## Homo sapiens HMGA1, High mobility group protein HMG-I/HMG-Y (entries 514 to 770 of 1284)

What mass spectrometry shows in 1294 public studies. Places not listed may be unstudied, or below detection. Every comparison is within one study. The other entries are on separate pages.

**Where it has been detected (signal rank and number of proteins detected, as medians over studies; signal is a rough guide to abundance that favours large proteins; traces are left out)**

3D intestinal model (Homo sapiens with Entamoeba histolytica); #620 of 1200 (1 study)
mammary epithelial and breast cancer cell lines; #1200 of 4300 (1 study)
iPSC-derived macrophages; #1200 of 4500 (4 studies, 730 to 4100)
renal proximal tubular epithelial cells (Homo sapiens with BK polyomavirus); #1500 of 7500 (1 study)
HFFF2 cells (Homo sapiens with Human betaherpesvirus 5); #1500 of 6800 (1 study)
C1R cells; #850 of 2200 (1 study)
MCF-7 cells; #1300 of 5000 (21 studies, middle half 960 to 1600)
NIH:OVCAR-3 cells; #1300 of 4900 (1 study)
keratinocytes; #1200 of 4100 (4 studies, 280 to 2800)
germinal vesicle oocytes; #1400 of 6000 (1 study)
KARPAS-45 cells; #1100 of 3400 (1 study)
T2 cells; #1200 of 4700 (1 study)
giant cell tumor of bone cells; #1500 of 7000 (1 study)
RH36 cells; #1200 of 4300 (1 study)
C-28/I2 cells; #1100 of 3800 (1 study)
bone marrow mesenchymal progenitor cells; #1100 of 3500 (1 study)
HFFF2 cells; #1500 of 6700 (1 study)
cancer cell lines; #1600 of 6900 (2 studies, 1200 to 2000)
embryoid bodies; #1600 of 7200 (1 study)
Caco-2 cells (Homo sapiens with Severe acute respiratory syndrome coronavirus 2); #1400 of 5100 (4 studies, 870 to 2400)
Huh7 cells (Homo sapiens with Poliovirus); #800 of 1800 (1 study)
skin organoid epidermis; #1600 of 7100 (1 study)
NB4 cells; #1300 of 4900 (2 studies, 310 to 2400)
Ishikawa cells; #1400 of 5400 (2 studies, 1100 to 1800)
WI-38 cells; #980 of 2500 (1 study)
bone marrow mesenchymal stem cells; #1500 of 5500 (2 studies, 1400 to 1600)
293T cells; #1500 of 5400 (2 studies, 830 to 2100)
gastric tumor tissue immune cells; #800 of 1600 (1 study)
HLE-B3 cells; #1400 of 4600 (1 study)
melanoma; #1700 of 7300 (3 studies, 680 to 2100)
cortical plate; #1000 of 2600 (1 study)
HBEC3-KT cells; #1400 of 4600 (1 study)
intestinal epithelial cell monolayers; #1500 of 5500 (1 study)
pancreatic β-like cell spheroids; #1000 of 2400 (1 study)
gastric tumor tissue; #800 of 1500 (1 study)
iPSC-derived midbrain dopaminergic neurons; #1700 of 6800 (2 studies, 210 to 3200)
SGBS preadipocytes; #1100 of 2600 (1 study)
uterine fluid; #1000 of 2400 (1 study)
Huh7 cells (Homo sapiens with Zika virus); #890 of 1800 (1 study)
GP2d cells; #1700 of 6200 (1 study)
skeletal muscle organoids; #640 of 920 (1 study)
NCI-H1650 cells; #1200 of 3300 (1 study)
iPSC-derived endothelial cells; #1700 of 6700 (1 study)
KBM-7 cells; #1800 of 7500 (1 study)
endometrial stromal cells; #760 of 1300 (1 study)
exocrine pancreas parenchyma; #1100 of 2500 (1 study)
2-cell embryo; #1700 of 6100 (1 study)
liver spheroids; #1700 of 5900 (1 study)
blood serum; #790 of 1300 (1 study)
endothelial cells; #1400 of 4300 (1 study)
naive pluripotent stem cells; #1400 of 4300 (1 study)
A549 cells (Homo sapiens with Influenza B virus); #1600 of 5300 (1 study)
pancreatic neuroendocrine neoplasm; #1800 of 7000 (1 study)
low-density neutrophils; #1300 of 3200 (1 study)
HFFF-TERT fibroblasts (Homo sapiens with Human betaherpesvirus 5); #1800 of 7000 (2 studies, 1800 to 1900)
A-498 cells; #1600 of 5300 (2 studies, 1000 to 2200)
PNT1A cells; #1600 of 5300 (1 study)
subcutaneous adipose tissue; #1400 of 3900 (2 studies, 1300 to 1500)
OCI cells; #1200 of 2900 (1 study)
A549-ACE2 cells (Homo sapiens with Severe acute respiratory syndrome coronavirus 2); #1700 of 5700 (3 studies, 200 to 4100)
HSB-2 cells; #1300 of 3300 (1 study)
peripheral blood AML blasts; #1700 of 5500 (1 study)
prostate cancer organoids; #1900 of 7100 (1 study)
pancreatic tumor; #1600 of 5100 (4 studies, 220 to 2800)
internal thoracic artery endothelial cells; #1300 of 3000 (1 study)
coronary artery smooth muscle cells; #1400 of 3800 (1 study)
UMRC-2 cells; #1100 of 2400 (1 study)
prefrontal cortex; #2100 of 8500 (1 study)
glioblastoma tumor; #1300 of 3100 (1 study)
KURAMOCHI cells; #1700 of 5100 (1 study)
urinary bladder; #1600 of 4600 (1 study)
skeletal muscle myotubes; #1400 of 3400 (2 studies, 980 to 1800)
stem cell-derived cardiomyocyte aggregates; #1500 of 4000 (1 study)
skin; #1400 of 3400 (6 studies, 330 to 2300)
pancreatic duct-like organoids; #1700 of 5200 (2 studies, 1200 to 2200)
RERF-LC-KJ cells; #1400 of 3300 (1 study)
LX-2 cells; #2000 of 7300 (2 studies, 2000 to 2100)
pancreatic stroma; #1800 of 5300 (1 study)
placenta barrier model; #2000 of 7000 (1 study)
valve interstitial cells; #2100 of 7600 (1 study)
VCaP cells; #1900 of 6300 (2 studies, 1900 to 2000)
bone marrow plasma cells; #1700 of 4900 (2 studies, 230 to 3200)
blood neutrophils; #1500 of 4000 (7 studies, 1300 to 2200)
esophageal epithelium; #1200 of 2500 (1 study)
MelJuSo cells; #2000 of 6700 (1 study)
pleura; #1800 of 5500 (1 study)
midbrain organoids; #1600 of 4400 (2 studies, 1200 to 2000)
cortical neurons; #1200 of 2200 (1 study)
TIG-3 cells; #2000 of 6700 (1 study)
frontal cortex; #1500 of 3700 (3 studies, 740 to 1700)
thrombus; #1200 of 2300 (1 study)
metastatic tumor; #1100 of 2100 (1 study)
NCI-H1568 cells; #2100 of 7200 (1 study)
UPMD2 cells; #1400 of 3200 (1 study)
NCI-H660 cells; #2500 of 9500 (1 study)
WM239A cells; #2200 of 7200 (1 study)
cerebral cortex; #2000 of 5600 (3 studies, 2000 to 2600)
Hs 766T cells; #1300 of 2400 (2 studies, 1200 to 1400)
hepatocyte-like cells; #1500 of 3300 (1 study)
honeycomb cyst airway; #1600 of 3500 (1 study)
heart; #1800 of 4200 (3 studies, 770 to 2800)
iPSC-derived retinal pigment epithelium; #2400 of 7600 (1 study)
parietal cortex; #1700 of 3700 (1 study)
urine; #1300 of 2300 (2 studies, 1300 to 1400)
ileum; #1700 of 3500 (1 study)
sonicate fluid; #1500 of 2700 (1 study)
RD cells (Homo sapiens with Enterovirus A71); #1400 of 2600 (1 study)
GSC456 glioblastoma stem cells; #2400 of 7000 (1 study)
small airway; #1500 of 2600 (1 study)
bone marrow leukemic blasts; #1300 of 2200 (1 study)
bone marrow mesenchymal stromal cells; #2200 of 5800 (1 study)
skeletal muscle; #1900 of 4400 (4 studies, 1700 to 3100)
HPNE cells; #2000 of 4900 (1 study)
hepatic progenitor cells; #1700 of 3400 (1 study)
paraganglioma; #1700 of 3500 (1 study)
A673 cells; #2300 of 5900 (2 studies, 1800 to 2800)
lymphoblastoid cells; #1800 of 3600 (2 studies, 1400 to 2200)
ovarian clear cell carcinoma cells; #2300 of 6100 (1 study)
acute myeloid leukemia cells; #2000 of 4300 (1 study)
granulosa cells; #2300 of 5700 (1 study)
22Rv1 cells; #2100 of 5100 (5 studies, 770 to 2900)
kidney cortex; #1800 of 3600 (2 studies, 67 to 3500)
interventricular septum; #2200 of 5400 (1 study)
MKL-1 cells (Homo sapiens with Merkel cell polyomavirus); #1900 of 3900 (1 study)
A549-hACE2 cells (Homo sapiens with Severe acute respiratory syndrome coronavirus 2); #2500 of 6700 (1 study)
tumor interstitial fluid; #1500 of 2200 (1 study)
breast; #2500 of 6600 (2 studies, 690 to 4300)
brain; #2200 of 5100 (3 studies, 880 to 2400)
exocrine pancreas; #2400 of 5800 (2 studies, 950 to 3800)
ventricular zone; #1600 of 2600 (1 study)
LNCaP AI cells; #2600 of 6700 (1 study)
prostate; #1600 of 2500 (3 studies, 980 to 1700)
H4 neuroglioma cells; #1900 of 3500 (1 study)
brainstem; #2000 of 4000 (1 study)
NCI-H838 cells; #1800 of 3100 (1 study)
IGROV1 cells; #2300 of 5200 (1 study)
fibroblasts (Homo sapiens with Murine respirovirus); #2700 of 7300 (1 study)
kidney tubules; #2300 of 5000 (1 study)
BJ fibroblasts; #1600 of 2500 (1 study)
adipocytes; #1800 of 3000 (1 study)
osteoblasts; #2700 of 7100 (1 study)
skull; #2300 of 5100 (1 study)
hepatocytes; #2300 of 4800 (4 studies, 1300 to 3100)
OE19 cells; #1900 of 3200 (1 study)
kidney; #1900 of 3400 (4 studies, 700 to 2600)
occipital cortex; #2000 of 3800 (1 study)
articular chondrocytes; #2800 of 7200 (1 study)
medulloblastoma tumor; #3000 of 8300 (1 study)
K029A cells; #2700 of 6600 (1 study)
T47D cells; #2400 of 5200 (4 studies, 1400 to 2800)
soleus muscle; #2000 of 3600 (1 study)
peripheral blood leukemia cells; #2500 of 5600 (3 studies, 1300 to 3200)
A549-hACE2 cells; #2700 of 6700 (1 study)
OV81.2 cells; #2900 of 7200 (1 study)
iPSC-derived astrocytes (Homo sapiens with JC polyomavirus); #3000 of 7600 (1 study)
urothelial cells (Homo sapiens with BK polyomavirus); #3000 of 7500 (1 study)
liver; #2400 of 4800 (9 studies, middle half 1900 to 2600)
circulating osteoprogenitor cells; #1900 of 2900 (1 study)
craniopharyngioma; #2100 of 3600 (1 study)
hippocampus; #2400 of 4700 (2 studies, 1500 to 3400)
LNCaP cells; #3100 of 7800 (2 studies, 2400 to 3800)
urothelial cells; #3100 of 7500 (1 study)
UPMM3 cells; #2000 of 3200 (1 study)
rectal cancer; #2300 of 4000 (1 study)
CHME3 cells; #2200 of 3800 (1 study)
medulloblastoma; #3200 of 7700 (2 studies, 3000 to 3400)
hepatocyte spheroids; #2100 of 3200 (1 study)
HEK293A cells; #2400 of 4400 (1 study)
NT2-D1 cells; #2500 of 4800 (1 study)
differentiated neural progenitor cells; #2800 of 5900 (1 study)
induced hepatocytes; #2900 of 5900 (1 study)
teratoma; #2200 of 3400 (1 study)
NALM-6 cells; #3400 of 8100 (1 study)
pancreatic tumor epithelium; #2100 of 3200 (1 study)
HepAD38 cells; #2500 of 4400 (1 study)
kidney tubulointerstitium; #3200 of 6800 (1 study)
BT-549 cells; #2700 of 4800 (3 studies, 900 to 2800)
lentoid bodies; #3700 of 8700 (1 study)
RCC4 cells; #3200 of 6300 (1 study)
perirhinal cortex; #2800 of 4900 (1 study)
endometrium; #2500 of 4000 (1 study)
anterior lens capsule; #3000 of 5500 (1 study)
D283 Med cells; #4000 of 9600 (1 study)
pelvis; #3000 of 5400 (1 study)
cancer-associated fibroblasts; #3400 of 6700 (2 studies, 2100 to 4700)
SCC13 cells; #2800 of 4400 (1 study)
organotypic epidermis; #3500 of 6700 (1 study)
heart left ventricle; #3700 of 6800 (2 studies, 3400 to 3900)
white matter; #3700 of 6900 (1 study)
CA1 region of hippocampus; #3300 of 5300 (1 study)
UM-UC-3 cells; #3300 of 5200 (1 study)
RC-K8 cells; #4000 of 7800 (1 study)
bladder cancer cell lines; #3200 of 4900 (1 study)
retinal pigment epithelium; #3900 of 7100 (1 study)
HFFF-TERT fibroblasts (Homo sapiens with human cytomegalovirus); #3600 of 5800 (1 study)
skin tumor; #3800 of 6500 (1 study)
synovial membrane; #4100 of 7000 (1 study)
adrenal gland; #4200 of 6900 (2 studies, 4100 to 4300)
thoracic aorta; #4200 of 6800 (1 study)
mesangial cells; #4400 of 6800 (1 study)
KM12SM cells; #4300 of 6700 (1 study)
myocardium; #4100 of 6000 (1 study)
SNU-423 cells; #4400 of 6600 (1 study)
Ewing sarcoma cells; #4700 of 7300 (1 study)

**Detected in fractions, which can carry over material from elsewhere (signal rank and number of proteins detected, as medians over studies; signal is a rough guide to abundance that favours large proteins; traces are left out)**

HL-60 cells, nucleus; #6 of 1900 (1 study)
MDA-MB-231 cells, perchloric acid-soluble fraction; #4 of 540 (1 study)
MDA-MB-231 cells, nucleus; #13 of 4600 (1 study)
UL3 cells, acid-soluble proteins; #4 of 340 (1 study)
H9 embryonic stem cells, acid extractome; #3 of 110 (1 study)
engineered vascular tissue, ECM-enriched extract (guanidine); #29 of 7800 (1 study)
coronary artery endothelial cells, nucleus; #13 of 1200 (1 study)
HCT116 cells, nucleoli; #15 of 970 (1 study)
MDA-MB-231 cells, mitochondria; #42 of 2100 (1 study)
umbilical vein endothelial cells, mitochondria (Homo sapiens with Acinetobacter baumannii); #49 of 2600 (1 study)
AC16 cells, extracellular vesicles; #47 of 2000 (1 study)
SU-DHL-5 cells, chromatin; #61 of 3400 (1 study)
engineered vascular tissue, soluble extract; #110 of 8100 (1 study)
pancreatic cells, culture medium; #30 of 370 (1 study)
iPSC-derived cardiac fibroblast matrix, decellularized extracellular matrix; #120 of 5700 (1 study)
THP-1 macrophages, culture medium; #54 of 970 (3 studies, 6 to 110)
U2OS cells, nucleus; #88 of 2300 (2 studies, 68 to 110)
MDS-L cells, nucleus; #93 of 2400 (1 study)
RPE-1 cells, cell-derived extracellular matrix; #72 of 1200 (1 study)
H1299 cells, nuclear inclusions; #120 of 3300 (1 study)
RL95-2 cells, extracellular vesicles; #84 of 1400 (1 study)
RPE1 cells, DNA-protein cross-links; #110 of 2200 (1 study)
MDA-MB-231 cells, culture medium; #87 of 1400 (2 studies)
colorectal cancer cell lines, culture medium; #160 of 4100 (1 study)
breast cancer bone metastatic cells, Dact1 condensates; #86 of 1100 (1 study)
HAP1 cells, nucleus; #140 of 2400 (1 study)
MDA-MB-231 cells, membranes; #180 of 4300 (1 study)
RPE1 cells, chromatin; #200 of 4600 (1 study)
neuroblastoma tumoroids, culture medium; #110 of 1200 (1 study)
HCT116 cells, mitochondria; #140 of 1900 (2 studies, 59 to 210)
HCT116 cells, nucleus; #160 of 2700 (3 studies, 13 to 400)
NCI-H358 tumoroids, extracellular matrix extract; #170 of 2500 (1 study)
KBM-7 cells, chromatin; #190 of 3200 (1 study)
MDA-MB-231 cells, cytosol; #220 of 4200 (1 study)
foreskin fibroblasts, cytoplasm; #270 of 5900 (1 study)
placenta, culture medium; #69 of 360 (1 study)
pancreatic ductal adenocarcinoma cells, secretome; #200 of 3100 (1 study)
NCCIT cells, membranes; #210 of 3400 (1 study)
induced pluripotent stem cells, culture medium; #150 of 1600 (1 study)
HAP1 cells, mitochondria; #210 of 2700 (1 study)
OE21 cells, culture medium; #140 of 1200 (1 study)
HCT116 cells, culture medium; #200 of 2500 (1 study)
BLaER1 cells, chromatin; #290 of 4800 (1 study)
iPSC-derived motor neurons, synaptosomes; #240 of 3300 (1 study)
16HBE14o- cells, microvesicles; #270 of 3800 (1 study)
adipose-derived mesenchymal stromal cells, culture medium; #270 of 3700 (2 studies, 230 to 310)
lung cancer cell lines, culture medium; #290 of 4100 (1 study)
Jurkat cells, extracellular vesicles; #180 of 1600 (1 study)
iPSC-derived cardiomyocytes, culture medium; #180 of 1500 (1 study)
A549 cells, nucleus; #180 of 1500 (1 study)
RKO cells, culture medium; #220 of 2200 (1 study)
lung microvascular endothelial cells, culture medium; #83 of 300 (1 study)
MCF-12F cells, mitochondria; #230 of 2100 (1 study)